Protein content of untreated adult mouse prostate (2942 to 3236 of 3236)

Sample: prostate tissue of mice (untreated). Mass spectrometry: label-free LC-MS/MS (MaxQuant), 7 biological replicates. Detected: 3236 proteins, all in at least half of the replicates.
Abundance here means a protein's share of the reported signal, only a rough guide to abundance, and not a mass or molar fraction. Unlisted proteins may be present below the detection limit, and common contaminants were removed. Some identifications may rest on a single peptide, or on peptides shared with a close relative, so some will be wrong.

gene,accession,protein name,abundance (ppm),found in
Rmdn1,Q9DCV4,Regulator of microtubule dynamics protein 1,2.1,4/7
Ssu72,Q9CY97,RNA polymerase II subunit A C-terminal domain phosphatase SSU72,2.1,4/7
Clybl,Q8R4N0,"Citramalyl-CoA lyase, mitochondrial",2.1,6/7
Acox1,Q9R0H0,Peroxisomal acyl-coenzyme A oxidase 1,2.1,4/7
Actn3,O88990,Alpha-actinin-3,2,4/7
Nr1i2,O54915,Nuclear receptor subfamily 1 group I member 2,2,5/7
Sltm,Q8CH25,SAFB-like transcription modulator,2,5/7
Brdt,Q91Y44,Bromodomain testis-specific protein,2,4/7
Cd44,P15379,CD44 antigen,2,4/7
Il18bp,Q9Z0M9,Interleukin-18-binding protein,2,4/7
Mtrex,Q9CZU3,Exosome RNA helicase MTR4,2,7/7
Tor1a,Q9ER39,Torsin-1A,2,7/7
Arih1,Q9Z1K5,E3 ubiquitin-protein ligase ARIH1,2,5/7
Galnt18,Q8K1B9,Polypeptide N-acetylgalactosaminyltransferase 18,2,4/7
Sart3,Q9JLI8,"Spliceosome associated factor 3, U4/U6 recycling protein",2,6/7
Mthfd1l,Q3V3R1,"Monofunctional C1-tetrahydrofolate synthase, mitochondrial",2,7/7
Deptor,Q570Y9,DEP domain-containing mTOR-interacting protein,1.9,5/7
Prrc2c,Q3TLH4,Protein PRRC2C,1.9,7/7
Trappc13,Q3TIR1,Trafficking protein particle complex subunit 13,1.9,5/7
Usp39,Q3TIX9,Ubiquitin carboxyl-terminal hydrolase 39,1.9,5/7
Babam1,Q3UI43,BRISC and BRCA1-A complex member 1,1.9,7/7
Nt5c3b,Q3UFY7,7-methylguanosine phosphate-specific 5'-nucleotidase,1.9,5/7
Arhgef7,Q9ES28,Rho guanine nucleotide exchange factor 7,1.9,5/7
Dmd,P11531,Dystrophin,1.9,7/7
Elp1,Q7TT37,Elongator complex protein 1,1.9,7/7
Arfgef3,Q3UGY8,Brefeldin A-inhibited guanine nucleotide-exchange protein 3,1.9,7/7
Capn5,O08688,Calpain-5,1.9,6/7
Txlna,Q6PAM1,Alpha-taxilin,1.9,5/7
Tango2,P54797,Transport and Golgi organization 2 homolog,1.9,4/7
Hspa4l,P48722,Heat shock 70 kDa protein 4L,1.9,7/7
Golga4,Q91VW5,Golgin subfamily A member 4,1.8,7/7
Nup133,Q8R0G9,Nuclear pore complex protein Nup133,1.8,6/7
Xdh,Q00519,Xanthine dehydrogenase/oxidase,1.8,7/7
Agap3,Q8VHH5,"Arf-GAP with GTPase, ANK repeat and PH domain-containing protein 3",1.8,4/7
Arhgap17,Q3UIA2,Rho GTPase-activating protein 17,1.8,5/7
Eml4,Q3UMY5,Echinoderm microtubule-associated protein-like 4,1.8,6/7
Cfdp1,O88271,Craniofacial development protein 1,1.8,4/7
Sparc,P07214,SPARC,1.8,5/7
Ppp3cb,P48453,Serine/threonine-protein phosphatase 2B catalytic subunit beta isoform,1.8,5/7
Strn,O55106,Striatin,1.8,6/7
Rabep2,Q91WG2,Rab GTPase-binding effector protein 2,1.8,5/7
Ano6,Q6P9J9,Anoctamin-6,1.7,5/7
Usp10,P52479,Ubiquitin carboxyl-terminal hydrolase 10,1.7,5/7
Ccdc90b,Q8C3X2,"Coiled-coil domain-containing protein 90B, mitochondrial",1.7,4/7
Eps8,Q08509,Epidermal growth factor receptor kinase substrate 8,1.7,7/7
Irf2bpl,Q8K3X4,Probable E3 ubiquitin-protein ligase IRF2BPL,1.7,6/7
Mrps27,Q8BK72,Small ribosomal subunit protein mS27,1.7,6/7
Tor3a,Q9ER38,Torsin-3A,1.7,4/7
Pdgfd,Q925I7,Platelet-derived growth factor D,1.7,4/7
Wnk1,P83741,Serine/threonine-protein kinase WNK1,1.7,6/7
Ranbp2,Q9ERU9,E3 SUMO-protein ligase RanBP2,1.7,7/7
Tcof1,O08784,Treacle protein,1.7,7/7
Ncbp1,Q3UYV9,Nuclear cap-binding protein subunit 1,1.7,5/7
Sptb,P15508,"Spectrin beta chain, erythrocytic",1.6,7/7
Acsl5,Q8JZR0,Long-chain-fatty-acid--CoA ligase 5,1.6,5/7
Tubal3,Q3UX10,Tubulin alpha chain-like 3,1.6,4/7
Poldip2,Q91VA6,Polymerase delta-interacting protein 2,1.6,4/7
Casp8,O89110,Caspase-8,1.6,6/7
Scrn2,Q8VCA8,Secernin-2,1.6,5/7
Aup1,P70295,Lipid droplet-regulating VLDL assembly factor AUP1,1.6,4/7
Pofut2,Q8VHI3,GDP-fucose protein O-fucosyltransferase 2,1.6,7/7
Arfgef2,A2A5R2,Brefeldin A-inhibited guanine nucleotide-exchange protein 2,1.6,7/7
Spag1,Q80ZX8,Sperm-associated antigen 1,1.6,7/7
Heatr5b,Q8C547,HEAT repeat-containing protein 5B,1.6,7/7
Mrpl16,Q99N93,Large ribosomal subunit protein uL16m,1.6,5/7
Pkp3,Q9QY23,Plakophilin-3,1.6,6/7
Ssh3,Q8K330,Protein phosphatase Slingshot homolog 3,1.6,4/7
Ttc23l,A6H6E9,Tetratricopeptide repeat protein 23-like,1.6,7/7
Ik,Q9Z1M8,Protein Red,1.6,5/7
Yme1l1,O88967,ATP-dependent zinc metalloprotease YME1L1,1.6,7/7
Rint1,Q8BZ36,RAD50-interacting protein 1,1.6,4/7
Mospd2,Q9CWP6,Motile sperm domain-containing protein 2,1.5,6/7
Serpini1,O35684,Neuroserpin,1.5,4/7
Osbpl2,Q8BX94,Oxysterol-binding protein-related protein 2,1.5,6/7
Hrg,Q9ESB3,Histidine-rich glycoprotein,1.5,4/7
Rhpn2,Q8BWR8,Rhophilin-2,1.5,6/7
Nedd4l,Q8CFI0,E3 ubiquitin-protein ligase NEDD4-like,1.5,5/7
Col5a2,Q3U962,Collagen alpha-2(V) chain,1.5,6/7
Fmr1,P35922,Fragile X messenger ribonucleoprotein 1,1.5,4/7
Qsox2,Q3TMX7,Sulfhydryl oxidase 2,1.5,6/7
Iqca1l,A6H690,IQ and AAA domain-containing protein 1-like,1.5,5/7
Strip1,Q8C079,Striatin-interacting protein 1,1.5,7/7
Hk2,O08528,Hexokinase-2,1.5,6/7
Vps33b,P59016,Vacuolar protein sorting-associated protein 33B,1.5,7/7
Ckap5,A2AGT5,Cytoskeleton-associated protein 5,1.5,7/7
Lrrc40,Q9CRC8,Leucine-rich repeat-containing protein 40,1.4,7/7
Nfkb1,P25799,Nuclear factor NF-kappa-B p105 subunit,1.4,5/7
Qrich1,Q3UA37,Transcriptional regulator QRICH1,1.4,4/7
Tbc1d17,Q8BYH7,TBC1 domain family member 17,1.4,4/7
Ppt2,O35448,Lysosomal thioesterase PPT2,1.4,4/7
Clptm1,Q8VBZ3,Putative lipid scramblase CLPTM1,1.4,4/7
Enpp4,Q8BTJ4,Bis(5'-adenosyl)-triphosphatase enpp4,1.4,7/7
Svil,Q8K4L3,Supervillin,1.4,7/7
Echdc1,Q9D9V3,Ethylmalonyl-CoA decarboxylase,1.4,6/7
Ppp2r5b,Q6PD28,Serine/threonine-protein phosphatase 2A 56 kDa regulatory subunit beta isoform,1.4,5/7
Wbp11,Q923D5,WW domain-binding protein 11,1.4,4/7
Ears2,Q9CXJ1,"Nondiscriminating glutamyl-tRNA synthetase EARS2, mitochondrial",1.4,7/7
Prpf38b,Q80SY5,Pre-mRNA-splicing factor 38B,1.4,4/7
Arrb1,Q8BWG8,Beta-arrestin-1,1.4,4/7
Tbl1xr1,Q8BHJ5,F-box-like/WD repeat-containing protein TBL1XR1,1.3,4/7
Spta1,P08032,"Spectrin alpha chain, erythrocytic 1",1.3,6/7
Prpf3,Q922U1,U4/U6 small nuclear ribonucleoprotein Prp3,1.3,4/7
Gapvd1,Q6PAR5,GTPase-activating protein and VPS9 domain-containing protein 1,1.3,6/7
Itgav,P43406,Integrin alpha-V,1.3,6/7
Acox3,Q9EPL9,Peroxisomal acyl-coenzyme A oxidase 3,1.3,6/7
Nudt16l1,Q8VHN8,Tudor-interacting repair regulator protein,1.3,5/7
Osbpl9,A2A8Z1,Oxysterol-binding protein-related protein 9,1.3,6/7
Acy3,Q91XE4,N-acyl-aromatic-L-amino acid amidohydrolase (carboxylate-forming),1.3,4/7
Zcchc8,Q9CYA6,Zinc finger CCHC domain-containing protein 8,1.3,4/7
Shc1,P98083,SHC-transforming protein 1,1.3,4/7
Dst,Q91ZU6,Dystonin,1.3,5/7
Plin1,Q8CGN5,Perilipin-1,1.3,4/7
Nup58,Q8R332,Nucleoporin p58/p45,1.3,5/7
Itih1,Q61702,Inter-alpha-trypsin inhibitor heavy chain H1,1.3,4/7
Clec10a,P49300,C-type lectin domain family 10 member A,1.3,4/7
App,P12023,Amyloid-beta precursor protein,1.3,5/7
L3hypdh,Q9CXA2,Trans-L-3-hydroxyproline dehydratase,1.3,5/7
Psmg1,Q9JK23,Proteasome assembly chaperone 1,1.3,5/7
Tmem131,O70472,Transmembrane protein 131,1.3,7/7
Ppfibp2,O35711,Liprin-beta-2,1.3,6/7
Golim4,Q8BXA1,Golgi integral membrane protein 4,1.3,4/7
Serinc3,Q9QZI9,Serine incorporator 3,1.3,4/7
Epb41l3,Q9WV92,Band 4.1-like protein 3,1.3,5/7
Pcyt2,Q922E4,Ethanolamine-phosphate cytidylyltransferase,1.3,5/7
Polr2b,Q8CFI7,DNA-directed RNA polymerase II subunit RPB2,1.3,7/7
Matn2,O08746,Matrilin-2,1.3,6/7
Septin6,Q9R1T4,Septin-6,1.2,5/7
Vps51,Q3UVL4,Vacuolar protein sorting-associated protein 51 homolog,1.2,5/7
Stk38,Q91VJ4,Serine/threonine-protein kinase 38,1.2,4/7
Ptcd3,Q14C51,Small ribosomal subunit protein mS39,1.2,7/7
Clpx,Q9JHS4,"ATP-dependent clpX-like chaperone, mitochondrial",1.2,4/7
D17h6s53e,Q9Z1R4,Uncharacterized protein C6orf47 homolog,1.2,5/7
Pus7,Q91VU7,Pseudouridylate synthase 7 homolog,1.2,5/7
Abcg2,Q7TMS5,Broad substrate specificity ATP-binding cassette transporter ABCG2,1.2,4/7
Map1s,Q8C052,Microtubule-associated protein 1S,1.2,6/7
Alox12,P39655,Polyunsaturated fatty acid lipoxygenase ALOX12,1.2,6/7
Klc1,O88447,Kinesin light chain 1,1.2,7/7
Sphk2,Q9JIA7,Sphingosine kinase 2,1.2,4/7
Usp47,Q8BY87,Ubiquitin carboxyl-terminal hydrolase 47,1.2,6/7
Arsb,P50429,Arylsulfatase B,1.2,5/7
Egfr,Q01279,Epidermal growth factor receptor,1.2,7/7
Hspa14,Q99M31,Heat shock 70 kDa protein 14,1.2,6/7
Sympk,Q80X82,Symplekin,1.2,6/7
Syne2,Q6ZWQ0,Nesprin-2,1.2,7/7
Eif4g3,Q80XI3,Eukaryotic translation initiation factor 4 gamma 3,1.1,5/7
Lztfl1,Q9JHQ5,Leucine zipper transcription factor-like protein 1,1.1,4/7
Prp4k,Q61136,Serine/threonine-protein kinase PRP4 homolog,1.1,6/7
Plrg1,Q922V4,Pleiotropic regulator 1,1.1,6/7
Ube4a,E9Q735,Ubiquitin conjugation factor E4 A,1.1,7/7
Dnajc2,P54103,DnaJ homolog subfamily C member 2,1.1,4/7
Elp3,Q9CZX0,Elongator complex protein 3,1.1,6/7
Cubn,Q9JLB4,Cubilin,1.1,4/7
Cmbl,Q8R1G2,Carboxymethylenebutenolidase homolog,1.1,4/7
Cnot1,Q6ZQ08,CCR4-NOT transcription complex subunit 1,1.1,7/7
Vipas39,Q8BGQ1,Spermatogenesis-defective protein 39 homolog,1.1,6/7
Dera,Q91YP3,Deoxyribose-phosphate aldolase,1.1,6/7
Vps50,Q8CI71,Syndetin,1.1,5/7
Abat,P61922,"4-aminobutyrate aminotransferase, mitochondrial",1.1,5/7
Agrn,A2ASQ1,Agrin,1,7/7
Cfb,P04186,Complement factor B,1,5/7
Avl9,Q80U56,Late secretory pathway protein AVL9 homolog,1,6/7
Entpd4,Q9DBT4,Ectonucleoside triphosphate diphosphohydrolase 4,1,4/7
Gpr107,Q8BUV8,Protein GPR107,1,6/7
Lrp1,Q91ZX7,Prolow-density lipoprotein receptor-related protein 1,1,7/7
Tbc1d9b,Q5SVR0,TBC1 domain family member 9B,0.98,4/7
Pkn1,P70268,Serine/threonine-protein kinase N1,0.96,7/7
Mre11,Q61216,Double-strand break repair protein MRE11,0.95,5/7
Ptk2,P34152,Focal adhesion kinase 1,0.95,6/7
Washc5,Q8C2E7,WASH complex subunit 5,0.95,7/7
Cstf3,Q99LI7,Cleavage stimulation factor subunit 3,0.95,4/7
Vwa8,Q8CC88,von Willebrand factor A domain-containing protein 8,0.95,7/7
Camsap3,Q80VC9,Calmodulin-regulated spectrin-associated protein 3,0.95,5/7
Cul2,Q9D4H8,Cullin-2,0.94,6/7
Gys1,Q9Z1E4,"Glycogen [starch] synthase, muscle",0.94,6/7
Ddx50,Q99MJ9,ATP-dependent RNA helicase DDX50,0.93,5/7
Trim32,Q8CH72,E3 ubiquitin-protein ligase TRIM32,0.93,5/7
Inhca,Q9DBD0,Inhibitor of carbonic anhydrase,0.92,6/7
Mark2,Q05512,Serine/threonine-protein kinase MARK2,0.92,4/7
Galnt10,Q6P9S7,Polypeptide N-acetylgalactosaminyltransferase 10,0.92,4/7
Naa25,Q8BWZ3,"N-alpha-acetyltransferase 25, NatB auxiliary subunit",0.89,7/7
Thbs1,P35441,Thrombospondin-1,0.89,4/7
Abcc3,B2RX12,ATP-binding cassette sub-family C member 3,0.89,4/7
Exoc5,Q3TPX4,Exocyst complex component 5,0.89,4/7
Dnah17,Q69Z23,Dynein axonemal heavy chain 17,0.88,7/7
Elac2,Q80Y81,Zinc phosphodiesterase ELAC protein 2,0.87,4/7
Rnf213,E9Q555,E3 ubiquitin-protein ligase RNF213,0.85,7/7
Cdc42bpb,Q7TT50,Serine/threonine-protein kinase MRCK beta,0.84,4/7
Psme4,Q5SSW2,Proteasome activator complex subunit 4,0.84,6/7
Eps15,P42567,Epidermal growth factor receptor substrate 15,0.83,7/7
Sephs2,P97364,"Selenide, water dikinase 2",0.83,4/7
Kif13a,Q9EQW7,Kinesin-like protein KIF13A,0.83,6/7
Pcyox1l,Q8C7K6,Prenylcysteine oxidase 1-like,0.83,5/7
Rmc1,Q8VC42,Regulator of MON1-CCZ1 complex,0.82,7/7
Tpbg,Q9Z0L0,Trophoblast glycoprotein,0.81,4/7
Ints4,Q8CIM8,Integrator complex subunit 4,0.81,4/7
Nisch,Q80TM9,Nischarin,0.8,7/7
Nf1,Q04690,Neurofibromin,0.79,6/7
Itih4,A6X935,"Inter alpha-trypsin inhibitor, heavy chain 4",0.79,4/7
Rock1,P70335,Rho-associated protein kinase 1,0.78,4/7
Itpr1,P11881,"Inositol 1,4,5-trisphosphate-gated calcium channel ITPR1",0.78,7/7
Ecm1,Q61508,Extracellular matrix protein 1,0.78,4/7
Nup107,Q8BH74,Nuclear pore complex protein Nup107,0.78,5/7
Akap13,E9Q394,A-kinase anchor protein 13,0.77,5/7
Ugt1a6,Q64435,UDP-glucuronosyltransferase 1A6,0.77,4/7
Gtpbp4,Q99ME9,GTP-binding protein 4,0.77,6/7
Lama3,Q61789,Laminin subunit alpha-3,0.77,7/7
Ltn1,Q6A009,E3 ubiquitin-protein ligase listerin,0.76,7/7
Rundc1,Q0VDN7,RUN domain-containing protein 1,0.75,5/7
Frk,Q922K9,Tyrosine-protein kinase FRK,0.75,5/7
Tkfc,Q8VC30,Triokinase/FMN cyclase,0.72,5/7
Ablim1,Q8K4G5,Actin-binding LIM protein 1,0.71,6/7
Smyd5,Q3TYX3,Protein-lysine N-trimethyltransferase SMYD5,0.71,4/7
Vps16,Q920Q4,Vacuolar protein sorting-associated protein 16 homolog,0.7,4/7
Xpot,Q9CRT8,Exportin-T,0.7,7/7
Septin5,Q9Z2Q6,Septin-5,0.7,4/7
Abr,Q5SSL4,Active breakpoint cluster region-related protein,0.7,5/7
Prx,O55103,Periaxin,0.69,4/7
Dhx30,Q99PU8,ATP-dependent RNA helicase DHX30,0.68,7/7
Tbc1d13,Q8R3D1,TBC1 domain family member 13,0.68,7/7
Tab1,Q8CF89,TGF-beta-activated kinase 1 and MAP3K7-binding protein 1,0.67,4/7
Pla2g4a,P47713,Cytosolic phospholipase A2,0.66,6/7
Stag2,O35638,Cohesin subunit SA-2,0.64,5/7
Csk,P41241,Tyrosine-protein kinase CSK,0.64,4/7
Supt6h,Q62383,Transcription elongation factor SPT6,0.63,6/7
Lrrc1,Q80VQ1,Leucine-rich repeat-containing protein 1,0.63,5/7
Itpr3,P70227,"Inositol 1,4,5-trisphosphate-gated calcium channel ITPR3",0.63,6/7
Nrcam,Q810U4,Neuronal cell adhesion molecule,0.63,4/7
Trappc12,Q8K2L8,Trafficking protein particle complex subunit 12,0.62,4/7
Cdc23,Q8BGZ4,Cell division cycle protein 23 homolog,0.62,4/7
Col6a6,Q8C6K9,Collagen alpha-6(VI) chain,0.62,6/7
Clasp1,Q80TV8,CLIP-associating protein 1,0.61,7/7
Pex3,Q9QXY9,Peroxisomal biogenesis factor 3,0.61,4/7
Nxf1,Q99JX7,Nuclear RNA export factor 1,0.6,4/7
Exoc3,Q6KAR6,Exocyst complex component 3,0.6,5/7
Stat2,Q9WVL2,Signal transducer and activator of transcription 2,0.6,7/7
Usp15,Q8R5H1,Ubiquitin carboxyl-terminal hydrolase 15,0.6,5/7
Golga3,P55937,Golgin subfamily A member 3,0.59,4/7
Cyth1,Q9QX11,Cytohesin-1,0.59,5/7
Atp1a2,Q6PIE5,Sodium/potassium-transporting ATPase subunit alpha-2,0.59,5/7
Fcho2,Q3UQN2,F-BAR domain only protein 2,0.59,6/7
Txndc11,Q8K2W3,Thioredoxin domain-containing protein 11,0.58,5/7
Pik3r4,Q8VD65,Phosphoinositide 3-kinase regulatory subunit 4,0.58,5/7
Abcb6,Q9DC29,ATP-binding cassette sub-family B member 6,0.57,4/7
Dis3l2,Q8CI75,DIS3-like exonuclease 2,0.56,4/7
Nufip2,Q5F2E7,FMR1-interacting protein NUFIP2,0.55,5/7
Anks1a,P59672,Ankyrin repeat and SAM domain-containing protein 1A,0.53,4/7
Scyl3,Q9DBQ7,Protein-associating with the carboxyl-terminal domain of ezrin,0.53,5/7
Amy1,P00687,Alpha-amylase 1,0.52,4/7
Ogfr,Q99PG2,Opioid growth factor receptor,0.51,4/7
Nup210,Q9QY81,Nuclear pore membrane glycoprotein 210,0.5,5/7
Acacb,E9Q4Z2,Acetyl-CoA carboxylase 2,0.5,4/7
Nup214,Q80U93,Nuclear pore complex protein Nup214,0.5,4/7
Dhx29,Q6PGC1,ATP-dependent RNA helicase DHX29,0.49,4/7
Llgl2,Q3TJ91,LLGL scribble cell polarity complex component 2,0.49,5/7
Ints1,Q6P4S8,Integrator complex subunit 1,0.48,5/7
Ipo9,Q91YE6,Importin-9,0.48,4/7
Thoc2,B1AZI6,THO complex subunit 2,0.48,5/7
Atp8a1,P70704,Phospholipid-transporting ATPase IA,0.47,4/7
Afm,O89020,Afamin,0.45,4/7
Wdr7,Q920I9,WD repeat-containing protein 7,0.45,6/7
Mical1,Q8VDP3,[F-actin]-monooxygenase MICAL1,0.45,4/7
Washc2,Q6PGL7,WASH complex subunit 2,0.44,5/7
L1cam,P11627,Neural cell adhesion molecule L1,0.44,4/7
Pld4,Q8BG07,5'-3' exonuclease PLD4,0.41,5/7
Helz2,E9QAM5,3'-5' exoribonuclease HELZ2,0.41,5/7
Nup160,Q9Z0W3,Nuclear pore complex protein Nup160,0.4,6/7
Sh3kbp1,Q8R550,SH3 domain-containing kinase-binding protein 1,0.39,4/7
Dab2,P98078,Disabled homolog 2,0.39,5/7
Dock7,Q8R1A4,Dedicator of cytokinesis protein 7,0.38,7/7
Lifr,P42703,Leukemia inhibitory factor receptor,0.35,4/7
Pik3ca,P42337,"Phosphatidylinositol 4,5-bisphosphate 3-kinase catalytic subunit alpha isoform",0.34,7/7
Cpsf1,Q9EPU4,Cleavage and polyadenylation specificity factor subunit 1,0.34,5/7
Akap9,Q70FJ1,A-kinase anchor protein 9,0.33,7/7
Acaca,Q5SWU9,Acetyl-CoA carboxylase 1,0.32,5/7
Dock5,B2RY04,Dedicator of cytokinesis protein 5,0.32,7/7
Ttn,A2ASS6,Titin,0.31,7/7
Dhx57,Q6P5D3,Putative ATP-dependent RNA helicase DHX57,0.31,4/7
Spag9,Q58A65,C-Jun-amino-terminal kinase-interacting protein 4,0.3,7/7
Myo1b,P46735,Unconventional myosin-Ib,0.3,5/7
Trappc9,Q3U0M1,Trafficking protein particle complex subunit 9,0.29,5/7
Lonp2,Q9DBN5,"Lon protease homolog 2, peroxisomal",0.27,4/7
Tp53bp1,P70399,TP53-binding protein 1,0.27,4/7
Osbpl6,Q8BXR9,Oxysterol-binding protein-related protein 6,0.23,5/7
Sorl1,O88307,Sortilin-related receptor,0.22,4/7
Dcaf1,Q80TR8,DDB1- and CUL4-associated factor 1,0.22,4/7
Myo18a,Q9JMH9,Unconventional myosin-XVIIIa,0.22,5/7
Osbpl8,B9EJ86,Oxysterol-binding protein-related protein 8,0.21,4/7
Hectd3,Q3U487,E3 ubiquitin-protein ligase HECTD3,0.21,4/7
Ppl,Q9R269,Periplakin,0.19,5/7
Mtor,Q9JLN9,Serine/threonine-protein kinase mTOR,0.18,5/7
Ascc3,E9PZJ8,Activating signal cointegrator 1 complex subunit 3,0.17,6/7
Smchd1,Q6P5D8,Structural maintenance of chromosomes flexible hinge domain-containing protein 1,0.16,4/7
Cgnl1,Q6AW69,Cingulin-like protein 1,0.13,5/7
Dop1b,Q3UHQ6,Protein DOP1B,0.1,4/7
Col7a1,Q63870,Collagen alpha-1(VII) chain,0.091,4/7